Equus caballus COL1A2 – Collagen type I alpha 2 chain

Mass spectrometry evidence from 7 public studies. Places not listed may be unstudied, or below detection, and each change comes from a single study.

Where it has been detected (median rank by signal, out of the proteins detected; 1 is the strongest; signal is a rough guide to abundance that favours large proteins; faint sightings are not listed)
common digital extensor tendon — #8 of 3800 (1 study)
deep digital flexor tendon — #9 of 3900 (1 study)
superficial digital flexor tendon — #23 of 4600 (1 study)
myofibroblasts — #110 of 3200 (1 study)
dental pulp — #66 of 880 (1 study)
articular cartilage — #200 of 3000 (1 study)
endometrium — #650 of 2000 (1 study)
left atrium — #1400 of 3100 (1 study)
right atrium — #1600 of 3000 (1 study)

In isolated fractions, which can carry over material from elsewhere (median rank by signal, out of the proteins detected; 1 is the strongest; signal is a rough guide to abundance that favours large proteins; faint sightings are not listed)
myofibroblasts, culture medium — #3 of 610 (1 study)
co-culture, culture medium — #4 of 600 (1 study)
endometrial mesenchymal stem cells, culture medium — #4 of 230 (1 study)
superficial digital flexor tendon, fascicles — #5 of 230 (1 study)
superficial digital flexor tendon, interfascicular matrix — #15 of 370 (1 study)

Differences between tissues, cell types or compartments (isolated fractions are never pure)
superficial digital flexor tendon vs common digital extensor tendon [Equus caballus]: 3.4× lower (n=19)